## Sus scrofa TIMP1, Metalloproteinase inhibitor 1

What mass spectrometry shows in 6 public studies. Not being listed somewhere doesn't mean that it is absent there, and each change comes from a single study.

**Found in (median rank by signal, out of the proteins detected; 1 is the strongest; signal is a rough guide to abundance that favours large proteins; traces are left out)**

  cerebrospinal fluid	no. 220 of 740 (1 study)
  adenohypophysis	no. 550 of 2600 (1 study)
  blood plasma	no. 530 of 1000 (1 study)

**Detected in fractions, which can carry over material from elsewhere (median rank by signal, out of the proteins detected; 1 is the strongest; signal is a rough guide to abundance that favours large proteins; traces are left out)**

  seminal plasma, extracellular vesicles	no. 280 of 970 (1 study)

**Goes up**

  blood plasma of female Yorkshire pigs depleted of abundant proteins, 36 h into the experiment | abdominal sepsis with early APRV vs sham laparotomy | 5.3× (n=4)
  lung biopsies of anaesthetised Yorkshire pigs | endpoint after lipopolysaccharide-induced lung injury vs before injury | 6.7× (n=5)